# Plasma lipids in diabetic db/db versus lean db/m mice (negative-ion LC-MS)

db/db mice carry a leptin receptor mutation that makes them obese, hyperglycaemic and hyperlipidaemic, a common model of type 2 diabetes and its microvascular complications. Lean heterozygous db/m mice serve as controls. Plasma lipids were measured by reversed-phase LC-MS in negative ion mode.

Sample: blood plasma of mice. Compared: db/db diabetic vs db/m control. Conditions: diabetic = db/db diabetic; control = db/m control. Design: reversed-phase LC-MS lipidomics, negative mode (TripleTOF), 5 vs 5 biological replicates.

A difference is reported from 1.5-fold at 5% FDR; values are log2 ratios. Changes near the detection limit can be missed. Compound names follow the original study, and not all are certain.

Of 352 compounds tested, 24 were higher and 19 lower in “diabetic” than in “control”.

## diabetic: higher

| metabolite | log2 fold change | same direction in |
| --- | --- | --- |
| FA 18:2 | +1.9 | 5/5 |
| PE 38:4 | +1.9 | 5/5 |
| PE 35:4 | +1.7 | 5/5 |
| PE 36:3 | +1.6 | 5/5 |
| PE 36:2 | +1.6 | 5/5 |
| PE 34:3 | +1.6 | 5/5 |
| PE 37:4 | +1.4 | 5/5 |
| FA 18:1 | +1.4 | 5/5 |
| PG 36:2 | +1.4 | 5/5 |
| PE 40:7 | +1.3 | 5/5 |
| PE P-34:1 | +1.3 | 5/5 |
| PE 35:2 | +1.3 | 5/5 |
| PE P-34:0 | +1.2 | 5/5 |
| PE 34:2 | +1.2 | 5/5 |
| PE 40:6 | +1.1 | 5/5 |
| PE 38:5 | +1.1 | 5/5 |
| PG 38:4 | +1.1 | 5/5 |
| PE 38:3 | +1.1 | 5/5 |
| PE 36:1 | +1.1 | 5/5 |
| PC 38:4 | +1.0 | 5/5 |
| PE 40:5 | +1.0 | 5/5 |
| PE 36:5 | +1.0 | 5/5 |
| Arachidonic acid | +0.9 | 5/5 |
| PS 36:1 | +0.9 | 5/5 |

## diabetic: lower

| name | log2 fold change | same direction in |
| --- | --- | --- |
| PS 42:10 | -2.3 | 5/5 |
| PC 42:6 | -2.1 | 5/5 |
| PC 38:1 | -1.8 | 5/5 |
| PI 39:4 | -1.7 | 5/5 |
| PC 40:3 | -1.5 | 5/5 |
| PI 40:4 | -1.5 | 5/5 |
| LPE 22:0 | -1.4 | 5/5 |
| PE P-36:5 | -1.3 | 5/5 |
| PC 42:5 | -1.2 | 5/5 |
| PC 40:4 | -1.2 | 5/5 |
| PC 37:1 | -1.2 | 5/5 |
| PC 40:2 | -1.1 | 5/5 |
| PI 40:5 | -1.1 | 5/5 |
| PC 38:2 | -1.1 | 5/5 |
| PS 44:10 | -1.0 | 5/5 |
| PI 38:6 | -1.0 | 5/5 |
| PI 36:4 | -0.7 | 5/5 |
| PC 33:1 | -0.7 | 5/5 |
| PE P-38:5 | -0.7 | 5/5 |

Many phosphatidylethanolamines, including PE 38:4, PE 36:2 and PE 36:3, rise two- to almost four-fold together with free linoleic and oleic acids and arachidonic acid, while several phosphatidylcholines and phosphatidylinositols fall. Several cardiolipins also rise; these are mitochondrial lipids normally scarce in plasma, so part of this signal may come from cell-derived material.